**ATP synthase subunit alpha (ATP5F1A) in Ictidomys tridecemlineatus**

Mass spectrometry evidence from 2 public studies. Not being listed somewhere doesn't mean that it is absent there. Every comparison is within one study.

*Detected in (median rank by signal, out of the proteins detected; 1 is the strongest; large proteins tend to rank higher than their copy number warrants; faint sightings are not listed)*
• skeletal muscle fibers	#24 of 2600 (1 study)

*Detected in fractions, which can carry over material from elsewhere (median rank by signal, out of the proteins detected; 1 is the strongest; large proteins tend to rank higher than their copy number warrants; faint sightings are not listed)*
• heart, organelle-enriched fraction	#2 of 110 (1 study)
• quadriceps muscle, organelle-enriched fraction	#4 of 78 (1 study)